Title: At3g12860 (Nucleolar protein 56) in Arabidopsis thaliana

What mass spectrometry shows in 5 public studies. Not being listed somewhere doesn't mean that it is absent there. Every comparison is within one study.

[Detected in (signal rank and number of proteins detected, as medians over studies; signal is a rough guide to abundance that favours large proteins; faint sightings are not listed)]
  mature pollen	#1200 of 3700 (1 study)
  whole plant	#6100 of 10000 (1 study)

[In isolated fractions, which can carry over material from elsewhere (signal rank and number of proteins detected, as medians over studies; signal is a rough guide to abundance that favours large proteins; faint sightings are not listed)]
  seed, polysomes	#1300 of 6400 (1 study)
  seed, monosomes	#1500 of 6300 (1 study)

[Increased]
  phosphate vs phosphate-starved — Arabidopsis thaliana suspension cell cultures — 3x (n=4)
  phosphite vs phosphate-starved — Arabidopsis thaliana suspension cell cultures — 2.1x (n=4)
  imbibed (48 h) vs freshly harvested seeds, polysomal fraction — seeds of Arabidopsis thaliana accession Col-0 — 49x (n=3)

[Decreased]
  Cvi-0 vs Col-0, imbibed seeds, monosomal fraction — seeds of Arabidopsis thaliana accession Cvi-0 vs seeds of Arabidopsis thaliana accession Col-0 — 2.6x (n=3)
  Cvi-0 vs Col-0, imbibed seeds, polysomal fraction — seeds of Arabidopsis thaliana accession Cvi-0 vs seeds of Arabidopsis thaliana accession Col-0 — 2.6x (n=3)

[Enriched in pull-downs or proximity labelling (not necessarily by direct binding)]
  TurboID-ROP6 pull-down vs TurboID-YFP alone, both mock-treated — streptavidin pull-downs from 7-day-old Arabidopsis thaliana seedlings expressing TurboID-Venus-ROP6 vs streptavidin pull-downs from 7-day-old Arabidopsis thaliana seedlings expressing TurboID-YFP — quantified only in ROP6 mock (n=3)